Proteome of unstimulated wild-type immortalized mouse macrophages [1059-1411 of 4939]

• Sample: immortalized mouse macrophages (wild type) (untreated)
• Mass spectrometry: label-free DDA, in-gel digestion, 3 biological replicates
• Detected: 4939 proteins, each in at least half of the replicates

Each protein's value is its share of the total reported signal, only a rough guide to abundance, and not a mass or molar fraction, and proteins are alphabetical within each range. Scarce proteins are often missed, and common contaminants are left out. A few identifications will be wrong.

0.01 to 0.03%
Complex I assembly factor ACAD9, mitochondrial (Acad9) [Q8JZN5]; Medium-chain specific acyl-CoA dehydrogenase, mitochondrial (Acadm) [P45952]; Very long-chain specific acyl-CoA dehydrogenase, mitochondrial (Acadvl) [P50544]; Apoptotic chromatin condensation inducer in the nucleus (Acin1) [Q9JIX8]; Low molecular weight phosphotyrosine protein phosphatase (Acp1) [Q9D358]; Medium-chain acyl-CoA ligase ACSF2, mitochondrial (Acsf2) [Q8VCW8]; Actin-like protein 6A (Actl6a) [Q9Z2N8]; Adenosine kinase (Adk) [P55264]; S-adenosylhomocysteine hydrolase-like protein 1 (Ahcyl1) [Q80SW1]; Aminoacyl tRNA synthase complex-interacting multifunctional protein 2 (Aimp2) [Q8R010]; A-kinase anchor protein 8 (Akap8) [Q9DBR0].
Aflatoxin B1 aldehyde reductase member 2 (Akr7a2) [Q8CG76]; Rabankyrin-5 (Ankfy1) [Q810B6]; Serine/threonine-protein phosphatase 6 regulatory ankyrin repeat subunit C (Ankrd52) [Q8BTI7]; AP-1 complex subunit gamma-1 (Ap1g1) [P22892]; AP-1 complex subunit mu-1 (Ap1m1) [P35585]; Acylamino-acid-releasing enzyme (Apeh) [Q8R146]; Apolipoprotein B receptor (Apobr) [Q8VBT6]; MICOS complex subunit Mic27 (Apool) [Q78IK4]; ADP-ribosylation factor 4 (Arf4) [P61750]; Arginine and glutamate-rich protein 1 (Arglu1) [Q3UL36]; Rho GTPase-activating protein 25 (Arhgap25) [Q8BYW1].
Rho guanine nucleotide exchange factor 1 (Arhgef1) [Q61210]; Rho guanine nucleotide exchange factor 2 (Arhgef2) [Q60875]; Actin-related protein 2/3 complex subunit 5-like protein (Arpc5l) [Q9D898]; Beta-arrestin-2 (Arrb2) [Q91YI4]; Acid ceramidase (Asah1) [Q9WV54]; ATPase family AAA domain-containing protein 3A (Atad3a) [Q925I1]; ATP synthase F(0) complex subunit e, mitochondrial (Atp5me) [Q06185]; ATP synthase F(0) complex subunit f, mitochondrial (Atp5mf) [P56135]; ATP synthase F(0) complex subunit g, mitochondrial (Atp5mg) [Q9CPQ8]; V-type proton ATPase 116 kDa subunit a 1 (Atp6v0a1) [Q9Z1G4]; Ataxin-2-like protein (Atxn2l) [Q7TQH0].
Large proline-rich protein BAG6 (Bag6) [Q9Z1R2]; Apoptosis regulator BAX (Bax) [Q07813]; Tyrosine-protein kinase BAZ1B (Baz1b) [Q9Z277]; 3'(2'),5'-bisphosphate nucleotidase 1 (Bpnt1) [Q9Z0S1]; Ribosome biogenesis protein BRX1 homolog (Brix1) [Q9DCA5]; BSD domain-containing protein 1 (Bsdc1) [Q80Y55]; Complement C1q subcomponent subunit B (C1qb) [P14106]; Calcium-binding protein 39 (Cab39) [Q06138]; Calcium/calmodulin-dependent protein kinase type 1 (Camk1) [Q91YS8]; Calcium/calmodulin-dependent protein kinase type II subunit delta (Camk2d) [Q6PHZ2]; Caspase-1 (Casp1) [P29452].
Chromobox protein homolog 5 (Cbx5) [Q61686]; Coiled-coil domain-containing protein 93 (Ccdc93) [Q7TQK5]; CD2-associated protein (Cd2ap) [Q9JLQ0]; Ceramide synthase 2 (Cers2) [Q924Z4]; Cytosolic iron-sulfur assembly component 3 (Ciao3) [Q7TMW6]; CCR4-NOT transcription complex subunit 9 (Cnot9) [Q9JKY0]; Collagen alpha-1(III) chain (Col3a1) [P08121]; COMM domain-containing protein 3 (Commd3) [Q63829]; COP9 signalosome complex subunit 5 (Cops5) [O35864]; COP9 signalosome complex subunit 6 (Cops6) [O88545]; COP9 signalosome complex subunit 8 (Cops8) [Q8VBV7].
Coronin-1B (Coro1b) [Q9WUM3]; Cytochrome c oxidase subunit 5A, mitochondrial (Cox5a) [P12787]; Cleavage and polyadenylation specificity factor subunit 3 (Cpsf3) [Q9QXK7]; Tyrosine-protein kinase CSK (Csk) [P41241]; Casein kinase II subunit alpha' (Csnk2a2) [O54833]; Catenin delta-1 (Ctnnd1) [P30999]; Cullin-1 (Cul1) [Q9WTX6]; Cullin-3 (Cul3) [Q9JLV5]; Dolichyl-diphosphooligosaccharide--protein glycosyltransferase subunit DAD1 (Dad1) [P61804]; Acyl-CoA-binding protein (Dbi) [P31786]; Lipoamide acyltransferase component of branched-chain alpha-keto acid dehydrogenase complex, mitochondrial (Dbt) [P53395].
m7GpppX diphosphatase (Dcps) [Q9DAR7]; Dynactin subunit 2 (Dctn2) [Q99KJ8]; ATP-dependent RNA helicase DDX24 (Ddx24) [Q9ESV0]; ATP-dependent RNA helicase DDX39A (Ddx39a) [Q8VDW0]; Probable ATP-dependent RNA helicase DDX47 (Ddx47) [Q9CWX9]; Probable ATP-dependent RNA helicase DDX49 (Ddx49) [Q4FZF3]; ATP-dependent RNA helicase DDX51 (Ddx51) [Q6P9R1]; Probable ATP-dependent RNA helicase DDX56 (Ddx56) [Q9D0R4]; Dihydrofolate reductase (Dhfr) [P00375]; Disks large homolog 1 (Dlg1) [Q811D0]; DnaJ homolog subfamily C member 17 (Dnajc17) [Q91WT4].
Aspartyl aminopeptidase (Dnpep) [Q9Z2W0]; Dedicator of cytokinesis protein 8 (Dock8) [Q8C147]; Dolichol-phosphate mannosyltransferase subunit 1 (Dpm1) [O70152]; Developmentally-regulated GTP-binding protein 2 (Drg2) [Q9QXB9]; Destrin (Dstn) [Q9R0P5]; Probable rRNA-processing protein EBP2 (Ebna1bp2) [Q9D903]; Enoyl-CoA delta isomerase 1, mitochondrial (Eci1) [P42125]; Early endosome antigen 1 (Eea1) [Q8BL66]; Eukaryotic translation initiation factor 1 (Eif1) [P48024]; Translation initiation factor eIF2B subunit delta (Eif2b4) [Q61749]; Eukaryotic translation initiation factor 3 subunit K (Eif3k) [Q9DBZ5].
Elongator complex protein 3 (Elp3) [Q9CZX0]; ER membrane protein complex subunit 1 (Emc1) [Q8C7X2]; Ribosomal RNA small subunit methyltransferase NEP1 (Emg1) [O35130]; Endoplasmic reticulum-Golgi intermediate compartment protein 1 (Ergic1) [Q9DC16]; Constitutive coactivator of PPAR-gamma-like protein 1 (FAM120A) [Q6A0A9]; Protein FAM50A (Fam50a) [Q9WV03]; Fatty acyl-CoA reductase 1 (Far1) [Q922J9]; Peptidyl-prolyl cis-trans isomerase FKBP11 (Fkbp11) [Q9D1M7]; Protein flightless-1 homolog (Flii) [Q9JJ28]; RNA-binding protein FXR1 (Fxr1) [Q61584]; Lysosomal alpha-glucosidase (Gaa) [P70699].
Galactokinase (Galk1) [Q9R0N0]; GTPase-activating protein and VPS9 domain-containing protein 1 (Gapvd1) [Q6PAR5]; Glutamine--fructose-6-phosphate aminotransferase [isomerizing] 1 (Gfpt1) [P47856]; GDP-L-fucose synthase (Gfus) [P23591]; Lactoylglutathione lyase (Glo1) [Q9CPU0]; GDP-mannose 4,6 dehydratase (Gmds) [Q8K0C9]; Glia maturation factor beta (Gmfb) [Q9CQI3]; Mannose-1-phosphate guanylyltransferase catalytic subunit beta (Gmppb) [Q8BTZ7]; Guanine nucleotide-binding protein G(s) subunit alpha isoforms short (Gnas) [P63094]; Nucleolar GTP-binding protein 2 (Gnl2) [Q99LH1]; Glycerol-3-phosphate dehydrogenase, mitochondrial (Gpd2) [Q64521].
COP9 signalosome complex subunit 1 (Gps1) [Q99LD4]; Gasdermin-D (Gsdmd) [Q9D8T2]; Glutathione reductase, mitochondrial (Gsr) [P47791]; Host cell factor 1 (Hcfc1) [Q61191]; HEAT repeat-containing protein 3 (Heatr3) [Q8BQM4]; E3 ubiquitin-protein ligase HECTD1 (Hectd1) [Q69ZR2]; Protein HGH1 homolog (Hgh1) [Q8C3I8]; Hepatocyte growth factor-regulated tyrosine kinase substrate (Hgs) [Q99LI8]; Huntingtin-interacting protein 1 (Hip1) [Q8VD75]; Hydroxymethylglutaryl-CoA synthase, cytoplasmic (Hmgcs1) [Q8JZK9]; Heterochromatin protein 1-binding protein 3 (Hp1bp3) [Q3TEA8].
Heat shock 70 kDa protein 14 (Hspa14) [Q99M31]; Isocitrate dehydrogenase [NAD] subunit gamma 1, mitochondrial (Idh3g) [P70404]; Interferon-activable protein 204 (Ifi204) [P0DOV2]; Insulin-like growth factor 2 mRNA-binding protein 3 (Igf2bp3) [Q9CPN8]; Integrin alpha-4 (Itga4) [Q00651]; Integrin alpha-V (Itgav) [P43406]; Integrin beta-1 (Itgb1) [P09055]; Integrin beta-2 (Itgb2) [P11835]; La-related protein 4 (Larp4) [Q8BWW4]; La-related protein 7 (Larp7) [Q05CL8]; LIM and SH3 domain protein 1 (Lasp1) [Q61792].
LIM domain and actin-binding protein 1 (Lima1) [Q9ERG0]; Protein ERGIC-53 (Lman1) [Q9D0F3]; Lamin-B2 (Lmnb2) [P21619]; Cation-dependent mannose-6-phosphate receptor (M6pr) [P24668]; Protein mago nashi homolog (Magoh) [P61327]; Mini-chromosome maintenance complex-binding protein (Mcmbp) [Q8R3C0]; 55 kDa erythrocyte membrane protein (Mpp1) [P70290]; Macrophage mannose receptor 1 (Mrc1) [Q61830]; Large ribosomal subunit protein mL37 (Mrpl37) [Q921S7]; Small ribosomal subunit protein mS22 (Mrps22) [Q9CXW2]; Small ribosomal subunit protein uS5m (Mrps5) [Q99N87].
DNA mismatch repair protein Msh6 (Msh6) [P54276]; Metastasis-associated protein MTA3 (Mta3) [Q924K8]; Mitochondrial carrier homolog 2 (Mtch2) [Q791V5]; Bifunctional methylenetetrahydrofolate dehydrogenase/cyclohydrolase, mitochondrial (Mthfd2) [P18155]; Diphosphomevalonate decarboxylase (Mvd) [Q99JF5]; Myelin expression factor 2 (Myef2) [Q8C854]; Unconventional myosin-Ig (Myo1g) [Q5SUA5]; N-acetylneuraminate-9-phosphate synthase (Nans) [Q99J77]; Nck-associated protein 1-like (Nckap1l) [Q8K1X4]; Nuclear receptor coactivator 5 (Ncoa5) [Q91W39]; NADH dehydrogenase [ubiquinone] 1 alpha subcomplex subunit 10, mitochondrial (Ndufa10) [Q99LC3].
NADH dehydrogenase [ubiquinone] iron-sulfur protein 3, mitochondrial (Ndufs3) [Q9DCT2]; NIF3-like protein 1 (Nif3l1) [Q9EQ80]; MKI67 FHA domain-interacting nucleolar phosphoprotein (Nifk) [Q91VE6]; Notchless protein homolog 1 (Nle1) [Q8VEJ4]; NmrA-like family domain-containing protein 1 (Nmral1) [Q8K2T1]; Glycylpeptide N-tetradecanoyltransferase 1 (Nmt1) [O70310]; Nucleolar complex protein 4 homolog (Noc4l) [Q8BHY2]; Nucleolar protein 6 (Nol6) [Q8R5K4]; Sterol-4-alpha-carboxylate 3-dehydrogenase, decarboxylating (Nsdhl) [Q9R1J0]; Cytosolic purine 5'-nucleotidase (Nt5c2) [Q3V1L4]; Nucleobindin-1 (Nucb1) [Q02819].
Cleavage and polyadenylation specificity factor subunit 5 (Nudt21) [Q9CQF3]; Nuclear pore complex protein Nup133 (Nup133) [Q8R0G9]; Nuclear pore membrane glycoprotein 210 (Nup210) [Q9QY81]; UDP-N-acetylglucosamine--peptide N-acetylglucosaminyltransferase 110 kDa subunit (Ogt) [Q8CGY8]; Oxysterol-binding protein-related protein 8 (Osbpl8) [B9EJ86]; Osteoclast-stimulating factor 1 (Ostf1) [Q62422]; Ubiquitin thioesterase otulin (Otulin) [Q3UCV8]; Phosducin-like protein 3 (Pdcl3) [Q8BVF2]; Pyruvate dehydrogenase E1 component subunit alpha, somatic form, mitochondrial (Pdha1) [P35486]; Pyridoxal-dependent decarboxylase domain-containing protein 1 (Pdxdc1) [Q99K01]; Proline-, glutamic acid- and leucine-rich protein 1 (Pelp1) [Q9DBD5].
ATP-dependent 6-phosphofructokinase, liver type (Pfkl) [P12382]; Phospholipase A-2-activating protein (Plaa) [P27612]; 5'-3' exonuclease PLD4 (Pld4) [Q8BG07]; Plastin-3 (Pls3) [Q99K51]; Pinin (Pnn) [O35691]; Polymerase delta-interacting protein 2 (Poldip2) [Q91VA6]; DNA-directed RNA polymerase I subunit RPA1 (Polr1a) [O35134]; DNA-directed RNA polymerase II subunit RPB1 (Polr2a) [P08775]; DNA-directed RNA polymerase II subunit RPB2 (Polr2b) [Q8CFI7]; Protein phosphatase 1G (Ppm1g) [Q61074]; Serine/threonine-protein phosphatase PP1-gamma catalytic subunit (Ppp1cc) [P63087].
Phostensin (Ppp1r18) [Q8BQ30]; Protein phosphatase 1 regulatory subunit 7 (Ppp1r7) [Q3UM45]; Serine/threonine-protein phosphatase 4 regulatory subunit 3A (Ppp4r3a) [Q6P2K6]; Protein kinase C delta type (Prkcd) [P28867]; Ribose-phosphate pyrophosphokinase 1 (Prps1) [Q9D7G0]; Phosphoribosyl pyrophosphate synthase-associated protein 2 (Prpsap2) [Q8R574]; Exopolyphosphatase PRUNE1 (Prune1) [Q8BIW1]; PC4 and SFRS1-interacting protein (Psip1) [Q99JF8]; Proteasome subunit beta type-8 (Psmb8) [P28063]; 26S proteasome non-ATPase regulatory subunit 4 (Psmd4) [O35226]; 26S proteasome non-ATPase regulatory subunit 5 (Psmd5) [Q8BJY1].
Polypyrimidine tract-binding protein 3 (Ptbp3) [Q8BHD7]; Small ribosomal subunit protein mS39 (Ptcd3) [Q14C51]; Prostaglandin G/H synthase 1 (Ptgs1) [P22437]; Serine/threonine-protein phosphatase 2A activator (Ptpa) [P58389]; Receptor-type tyrosine-protein phosphatase C (Ptprc) [P06800]; Transcriptional regulator protein Pur-beta (Purb) [O35295]; Ras-related protein Rab-1B (Rab1b) [Q9D1G1]; Rab3 GTPase-activating protein non-catalytic subunit (Rab3gap2) [Q8BMG7]; Ras-related protein Rab-8B (Rab8b) [P61028]; Rab GTPase-binding effector protein 2 (Rabep2) [Q91WG2]; Ras-related protein Ral-B (Ralb) [Q9JIW9].
Ran-binding protein 3 (Ranbp3) [Q9CT10]; Ribonucleoprotein PTB-binding 1 (Raver1) [Q9CW46]; Ribosomal biogenesis factor (Rbis) [Q0VG62]; RNA-binding protein 27 (Rbm27) [Q5SFM8]; RNA-binding protein 8A (Rbm8a) [Q9CWZ3]; GTP-binding protein Rheb (Rheb) [Q921J2]; Rho-related GTP-binding protein RhoG (Rhog) [P84096]; Ribonuclease H2 subunit B (Rnaseh2b) [Q80ZV0]; Large ribosomal subunit protein eL29 (Rpl29) [P47915]; Regulation of nuclear pre-mRNA domain-containing protein 1B (Rprd1b) [Q9CSU0]; Small ribosomal subunit protein uS14 (Rps29) [P62274].
RRP12-like protein (Rrp12) [Q6P5B0]; Ribosome biogenesis regulatory protein homolog (Rrs1) [Q9CYH6]; Ras suppressor protein 1 (Rsu1) [Q01730]; RNA transcription, translation and transport factor protein (RTRAF) [Q9CQE8]; SAP domain-containing ribonucleoprotein (Sarnp) [Q9D1J3]; Sterol carrier protein 2 (Scp2) [P32020]; Retinoid-inducible serine carboxypeptidase (Scpep1) [Q920A5]; Syntenin-1 (Sdcbp) [O08992]; Protein transport protein Sec23B (Sec23b) [Q9D662]; Translocation protein SEC63 homolog (Sec63) [Q8VHE0]; SH3 domain-binding protein 1 (Sh3bp1) [P55194].
SH3 and PX domain-containing protein 2B (Sh3pxd2b) [A2AAY5]; STE20-like serine/threonine-protein kinase (Slk) [O54988]; SWI/SNF-related matrix-associated actin-dependent regulator of chromatin subfamily A member 4 (Smarca4) [Q3TKT4]; SWI/SNF complex subunit SMARCC1 (Smarcc1) [P97496]; Small nuclear ribonucleoprotein Sm D3 (Snrpd3) [P62320]; SNW domain-containing protein 1 (Snw1) [Q9CSN1]; Sorting nexin-27 (Snx27) [Q3UHD6]; Sorting nexin-6 (Snx6) [Q6P8X1]; Sterol O-acyltransferase 1 (Soat1) [Q61263]; Signal recognition particle subunit SRP54 (Srp54) [P14576]; Signal recognition particle subunit SRP68 (Srp68) [Q8BMA6].
Signal recognition particle receptor subunit beta (Srprb) [P47758]; Serine/arginine repetitive matrix protein 1 (Srrm1) [Q52KI8]; Serine/arginine-rich splicing factor 5 (Srsf5) [O35326]; Cohesin subunit SA-2 (Stag2) [O35638]; Signal transducer and activator of transcription 1 (Stat1) [P42225]; Signal transducer and activator of transcription 3 (Stat3) [P42227]; Stathmin (Stmn1) [P54227]; Stomatin-like protein 2, mitochondrial (Stoml2) [Q99JB2]; Syntaxin-8 (Stx8) [O88983]; Syntaxin-binding protein 2 (Stxbp2) [Q64324]; Protein SGT1 homolog (Sugt1) [Q9CX34].
Transcription elongation factor SPT5 (Supt5h) [O55201]; Transcription elongation factor SPT6 (Supt6h) [Q62383]; Tyrosine-protein kinase SYK (Syk) [P48025]; Tubulin-folding cofactor B (Tbcb) [Q9D1E6]; Transcription elongation factor A protein 1 (Tcea1) [P10711]; Transcription elongation regulator 1 (Tcerg1) [Q8CGF7]; Very-long-chain enoyl-CoA reductase (Tecr) [Q9CY27]; Thyroid hormone receptor-associated protein 3 (Thrap3) [Q569Z6]; THUMP domain-containing protein 1 (Thumpd1) [Q99J36]; Nucleolysin TIAR (Tial1) [P70318]; Mitochondrial import inner membrane translocase subunit TIM44 (Timm44) [O35857].
Transmembrane emp24 domain-containing protein 9 (Tmed9) [Q99KF1]; Mitochondrial import receptor subunit TOM40 homolog (Tomm40) [Q9QYA2]; Tumor protein D52 (Tpd52) [Q62393]; Tripeptidyl-peptidase 1 (Tpp1) [O89023]; Targeting protein for Xklp2 (Tpx2) [A2APB8]; Transformer-2 protein homolog beta (Tra2b) [P62996]; E3 ubiquitin-protein ligase TRIP12 (Trip12) [G5E870]; Translin (Tsn) [Q62348]; Pre-rRNA-processing protein TSR1 homolog (Tsr1) [Q5SWD9]; Alpha-taxilin (Txlna) [Q6PAM1]; Ubiquitin-conjugating enzyme E2 C (Ube2c) [Q9D1C1].
NEDD8-conjugating enzyme Ubc12 (Ube2m) [P61082]; Ubiquilin-1 (Ubqln1) [Q8R317]; Nucleolar transcription factor 1 (Ubtf) [P25976]; Uridine-cytidine kinase 2 (Uck2) [Q99PM9]; Cytochrome b-c1 complex subunit 7 (Uqcrb) [Q9D855]; Cytochrome b-c1 complex subunit Rieske, mitochondrial (Uqcrfs1) [Q9CR68]; Ubiquitin carboxyl-terminal hydrolase 9X (Usp9x) [P70398]; U3 small nucleolar RNA-associated protein 15 homolog (Utp15) [Q8C7V3]; UV radiation resistance-associated protein (Uvrag) [Q8K245]; Vesicle-associated membrane protein-associated protein B (Vapb) [Q9QY76]; Vasodilator-stimulated phosphoprotein (Vasp) [P70460].
Vacuolar protein sorting-associated protein 45 (Vps45) [P97390]; Serine/threonine-protein kinase VRK1 (Vrk1) [Q80X41]; Actin nucleation-promoting factor WAS (Was) [P70315]; WD repeat-containing protein 43 (Wdr43) [Q6ZQL4]; WD repeat-containing protein 75 (Wdr75) [Q3U821]; Methylosome protein WDR77 (Wdr77) [Q99J09]; WD repeat-containing protein 82 (Wdr82) [Q8BFQ4]; X-ray repair cross-complementing protein 6 (Xrcc6) [P23475]; Y-box-binding protein 3 (Ybx3) [Q9JKB3]; Synaptobrevin homolog YKT6 (Ykt6) [Q9CQW1].

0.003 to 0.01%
ADP-ribosylhydrolase ARH1 (Adprh) [P54923]; Mitochondrial inner membrane m-AAA protease component AFG3L2 (Afg3l2) [Q8JZQ2]; Arachidonate 5-lipoxygenase-activating protein (Alox5ap) [P30355]; RNA helicase aquarius (Aqr) [Q8CFQ3]; Armadillo-like helical domain-containing protein 3 (Armh3) [Q6PD19]; Argininosuccinate lyase (Asl) [Q91YI0]; Plasma membrane calcium-transporting ATPase 1 (Atp2b1) [G5E829]; Bystin (Bysl) [O54825]; Complement C1q subcomponent subunit C (C1qc) [Q02105]; CD44 antigen (Cd44) [P15379]; Procollagen galactosyltransferase 1 (Colgalt1) [Q8K297].
Catechol O-methyltransferase (Comt) [O88587]; Cullin-4B (Cul4b) [A2A432]; Cytochrome P450 20A1 (Cyp20a1) [Q8BKE6]; Lanosterol 14-alpha demethylase (Cyp51a1) [Q8K0C4]; Small ribosomal subunit protein mS29 (Dap3) [Q9ER88]; L-xylulose reductase (Dcxr) [Q91X52]; Probable ATP-dependent RNA helicase DDX20 (Ddx20) [Q9JJY4]; Probable ATP-dependent RNA helicase DDX52 (Ddx52) [Q8K301]; Elongation factor-like GTPase 1 (Efl1) [Q8C0D5]; Echinoderm microtubule-associated protein-like 4 (Eml4) [Q3UMY5]; Epidermal growth factor receptor substrate 15-like 1 (Eps15l1) [Q60902].
Peptidyl-prolyl cis-trans isomerase FKBP5 (Fkbp5) [Q64378]; Lysosomal acid glucosylceramidase (Gba1) [P17439]; 3-hydroxyisobutyryl-CoA hydrolase, mitochondrial (Hibch) [Q8QZS1]; Heterogeneous nuclear ribonucleoprotein U-like protein 2 (Hnrnpul2) [Q00PI9]; Hippocalcin-like protein 1 (Hpcal1) [P62748]; Isovaleryl-CoA dehydrogenase, mitochondrial (Ivd) [Q9JHI5]; Large subunit GTPase 1 homolog (Lsg1) [Q3UM18]; Methionine--tRNA ligase, mitochondrial (Mars2) [Q499X9]; Nuclear pore complex protein Nup214 (Nup214) [Q80U93]; Dynamin-like GTPase OPA1, mitochondrial (Opa1) [P58281]; Serine/threonine-protein kinase OSR1 (Oxsr1) [Q6P9R2].
Polyadenylate-binding protein 2 (Pabpn1) [Q8CCS6]; Pterin-4-alpha-carbinolamine dehydratase 2 (Pcbd2) [Q9CZL5]; Programmed cell death protein 6 (Pdcd6) [P12815]; Pyruvate dehydrogenase protein X component, mitochondrial (Pdhx) [Q8BKZ9]; Perilipin-3 (Plin3) [Q9DBG5]; DNA-directed RNA polymerase I subunit RPA2 (Polr1b) [P70700]; Paraspeckle component 1 (Pspc1) [Q8R326]; Phosphoserine phosphatase (Psph) [Q99LS3]; Prostaglandin E synthase 3 (Ptges3) [Q9R0Q7]; Prostaglandin reductase 1 (Ptgr1) [Q91YR9]; RNA-binding protein 26 (Rbm26) [Q6NZN0].
Protein S100-A13 (S100a13) [P97352]; Shootin-1 (Shtn1) [Q8K2Q9]; U2 small nuclear ribonucleoprotein B'' (Snrpb2) [Q9CQI7]; Signal peptidase complex subunit 2 (Spcs2) [Q9CYN2]; Signal recognition particle receptor subunit alpha (Srpra) [Q9DBG7]; Activated RNA polymerase II transcriptional coactivator p15 (Sub1) [P11031]; TBC1 domain family member 15 (Tbc1d15) [Q9CXF4]; CCA tRNA nucleotidyltransferase 1, mitochondrial (Trnt1) [Q8K1J6]; Splicing factor U2AF 35 kDa subunit (U2af1) [Q9D883]; Ubiquitin carboxyl-terminal hydrolase 15 (Usp15) [Q8R5H1]; U3 small nucleolar RNA-associated protein 14 homolog A (Utp14a) [Q640M1].
Vacuolar protein sorting-associated protein 29 (Vps29) [Q9QZ88]; von Willebrand factor A domain-containing protein 8 (Vwa8) [Q8CC88].